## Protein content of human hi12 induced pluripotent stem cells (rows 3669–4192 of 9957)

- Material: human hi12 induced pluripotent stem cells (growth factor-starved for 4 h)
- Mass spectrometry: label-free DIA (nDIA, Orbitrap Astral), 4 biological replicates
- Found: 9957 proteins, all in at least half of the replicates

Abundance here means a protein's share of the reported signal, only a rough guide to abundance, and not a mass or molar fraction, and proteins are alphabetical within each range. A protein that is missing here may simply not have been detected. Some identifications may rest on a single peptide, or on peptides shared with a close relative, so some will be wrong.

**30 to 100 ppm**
- ABCC1
- ADNP2
- ADPGK
- AHNAK2
- AKAP13
- AKAP17A
- AKR1B10
- ANKLE2
- ANKRD1
- ANKRD28
- AP3B2
- APIP
- ARAF
- ARHGEF10
- ARIH1
- ARRB1
- ASL
- ATP2B3
- ATP2C1
- ATP6V1D
- ATXN3
- BAIAP2L1
- BCAR1
- BCKDK
- BCS1L
- BET1L
- BICD1
- BLOC1S1
- BRD3
- BTAF1
- C1orf122
- C2CD5
- CAVIN3
- CBFB
- CCDC43
- CCDC59
- CCNYL1
- CD276
- CDC20
- CDC26
- CDC40
- CDK4
- CDK6
- CDK7
- CDK8
- CDYL2
- CECR2
- CES1
- CETN1
- CLIP2
- CMC1
- CMTR1
- CNOT11
- CNPY3
- COBL
- COMMD4
- COQ8A
- CREB5
- CRNKL1
- CTU2
- CUSTOS
- CYRIA
- CYTH2
- DCUN1D4
- DDX28
- DHX33
- DUSP12
- DYSF
- EHMT2
- EIF1AD
- ENDOG
- ERAP1
- ERBB2
- ERG28
- ERGIC1
- ERGIC3
- ERI1
- EXD2
- EXOC3
- FAM107B
- FAM114A2
- FAM133B
- FANCD2
- FBXO7
- FEZ2
- FHIP2A
- FIGNL1
- FKBP15
- FN3KRP
- FNBP4
- FOCAD
- GGA1
- GOLGA5
- GPAA1
- GPALPP1
- GPHN
- GPR107
- GTF2H4
- GUSB
- H2AX
- HARS2
- HCCS
- HERC1
- HEXIM1
- HMGN5
- HMOX1
- HOMER1
- HSF1
- HSPA1L
- HTRA2
- IMPACT
- IMUP
- INCENP
- ITPR2
- JMJD1C
- KIF15
- KIF20B
- KNSTRN
- KRI1
- L1RE1
- LAMTOR4
- LCLAT1
- LDAF1
- LRRC20
- LRSAM1
- MAD1L1
- MAPK8IP3
- MBNL1
- MDP1
- METTL5
- MGA
- MLYCD
- MOB1A
- MOSPD2
- MRPL48
- MRPS14
- MRPS24
- MRPS5
- MT-ND2
- MTFP1
- MTHFR
- MTHFS
- MTMR14
- MUC2
- MZT2B
- NAA20
- NCAPG2
- NF1
- NFYA
- NGDN
- NIPSNAP2
- NOL10
- NPC1
- NRF1
- NSMCE1
- NUBP1
- NUMBL
- NUSAP1
- ORC5
- ORC6
- PAK4
- PANK3
- PARD6B
- PARVB
- PC
- PCLAF
- PCSK9
- PEX1
- PHF3
- PHLDB2
- PML
- PNPO
- POGLUT1
- POLA2
- POLR2L
- POLRMT
- PPFIA1
- PPIL2
- PPIL3
- PPM1F
- PRORP
- PRPF38A
- PRRC2B
- PTP4A2
- PTPN6
- PTPN9
- PTPRF
- PURA
- PUS7L
- QSOX2
- RAF1
- RAP1A
- RAP2A
- RAP2B
- RBBP5
- RBBP9
- RBM38
- RMND1
- RNASET2
- RPS6KA1
- RPTOR
- RTN4IP1
- RWDD4
- SACS
- SDC1
- SDC4
- SEL1L
- SETD3
- SGSH
- SH3BGRL2
- SHFL
- SHOC2
- SMG1
- SMG8
- SMYD3
- SNCG
- SNRPC
- SPINT2
- SRBD1
- STAG1
- STK10
- STX5
- SUZ12
- SZRD1
- TACC1
- TACC2
- TBC1D1
- TBC1D23
- TBC1D24
- TBC1D5
- TDRP
- THOC5
- THOC7
- TIMELESS
- TMED3
- TMEM201
- TMEM41B
- TMEM87B
- TNFRSF10B
- TOX3
- TPMT
- TRAF2
- TRIM32
- TSSC4
- TTI1
- TUBB8
- UBAC2
- UBE2H
- UBR7
- UPP1
- USP24
- VCPIP1
- VPS36
- VPS45
- WDR48
- WIZ
- YIPF5
- ZC2HC1A
- ZC3H13
- ZC3H7A
- ZDHHC13
- ZFP91
- ZNF22
- ZNF598
- ZNHIT6

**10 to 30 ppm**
- ABRAXAS2
- ACAP2
- ACSL6
- ADAM9
- ADD2
- AGPAT5
- AMDHD2
- AMFR
- ANAPC5
- ANK2
- ARB2A
- ARID1B
- ARL15
- AS3MT
- ATAD2B
- ATG101
- ATG5
- ATM
- ATP5IF1
- AUH
- BAZ1A
- BCKDHA
- BCL7B
- BEND3
- BNIP1
- BOD1L1
- BRAP
- BRD7
- BRI3BP
- C14orf119
- C6orf132
- CALB1
- CAPN5
- CCZ1B/CCZ1
- CDCA7L
- CDH2
- CDH24
- CDH4
- CENPH
- CHML
- CIAO2A
- CLP1
- COG4
- COG5
- COMT
- CRBN
- CRELD1
- CST3
- CUTC
- DCAF1
- DCUN1D1
- DERA
- DHX34
- DIPK2A
- DMXL1
- DNA2
- DNAH5
- DNAJC17
- DPH2
- DPM3
- DVL2
- DYNC2H1
- ECD
- EEFSEC
- EHBP1
- EIF2D
- ELMO3
- ELP5
- ERBIN
- ESRP2
- EXOC1
- EXOC5
- FAM91A1
- FASTKD5
- FGD4
- FKBP14
- FMR1
- FN1
- FTO
- FTSJ1
- FYTTD1
- GATC
- GGPS1
- GIGYF1
- GINS1
- GLE1
- GLIPR2
- GLRX
- GNL3L
- GOLIM4
- GOSR1
- GOSR2
- GPAT4
- GPS2
- GRAMD1A
- GTF2E2
- GUK1
- HAGH
- HAUS6
- HIP1
- HMG20A
- HPS6
- IBA57
- IER3IP1
- IKBKG
- INPPL1
- INTS12
- INTS9
- ITGA7
- ITGAE
- KIAA1217
- KIF1B
- KIF21A
- KLHDC4
- LAMP5
- LNPEP
- LONRF3
- LRAT
- LRRN1
- M6PR
- MAFG
- MAGI1
- MAP3K4
- MAPKAPK2
- MAU2
- MECP2
- MED17
- METTL2B
- MFSD10
- MFSD5
- MID1
- MIER1
- MMS22L
- MRPS12
- MRPS21
- MRPS30
- MRS2
- MSH3
- MTMR6
- MVK
- MYCBP2
- MYO9A
- NAA30
- NADK2
- NADSYN1
- NDUFS6
- NEK7
- NIPBL
- NT5C
- NUBP2
- OSBP2
- OTULIN
- P3H4
- PACS1
- PALM
- PAPSS2
- PARG
- PBK
- PCCA
- PCYT1A
- PDXP
- PEX3
- PFKFB2
- PHACTR4
- PHF14
- PIP4K2C
- PLXNA1
- PNKP
- POGLUT3
- POLR3F
- PPIC
- PPP2R2D
- PPP4R2
- PREB
- PRKAR2B
- PRKD2
- PSMB8
- PUM2
- QPCTL
- QRSL1
- RABEP1
- RABGAP1
- RALBP1
- RAMAC
- RANBP17
- RASA1
- RBIS
- RBM6
- RCN3
- RNF214
- ROR1
- RTF2
- SALL2
- SASS6
- SCARB1
- SCML2
- SGTB
- SKA1
- SLC25A12
- SLC30A7
- SLC38A1
- SLC43A3
- SLC4A2
- SLC5A6
- SLU7
- SMARCC2
- SMIM20
- SNX4
- SP1
- SPDL1
- SPG7
- SS18
- STAMBP
- STAT5A
- STK3
- STK38
- STOM
- STX4
- SUCLG2
- SURF2
- SVIL
- TBC1D4
- TBC1D9
- TBL1X
- TBP
- TBXAS1
- TESC
- THAP11
- THEM6
- THG1L
- TMED8
- TMEM167A
- TMEM63A
- TNS3
- TRMT2A
- UBAC1
- UBE2E1
- UBE2E2
- UBE2Q1
- UNG
- UQCC1
- URB1
- URI1
- USP28
- VEZF1
- VMA21
- VPS11
- VPS33A
- VPS37A
- WASHC3
- WDFY1
- XPNPEP3
- XPO6
- YEATS2
- YIF1B
- YJU2
- ZNF346
- ZNF579
- ZNHIT2